Probable Resistance-Nodulation-Cell Division (RND) efflux transporter (PA4375) in Pseudomonas aeruginosa

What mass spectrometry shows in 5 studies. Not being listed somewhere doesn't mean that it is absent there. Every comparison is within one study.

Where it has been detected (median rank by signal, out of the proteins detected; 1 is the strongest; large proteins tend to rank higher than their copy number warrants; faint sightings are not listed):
cultured cells (Pseudomonas aeruginosa with Pseudomonas phage WCHPA-P1) | no. 2000 of 3400 (1 study)
cultured cells | no. 2000 of 3100 (4 studies, 1700 to 2400)
cultured cells (Pseudomonas aeruginosa with Pseudomonas phage phiKZ) | no. 2300 of 3300 (1 study)

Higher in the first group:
carbenicillin (4 h) vs untreated 4 h control [Pseudomonas aeruginosa clinical isolate LESB58 grown in cation-adjusted Mueller-Hinton broth]: 2.5× (n=4)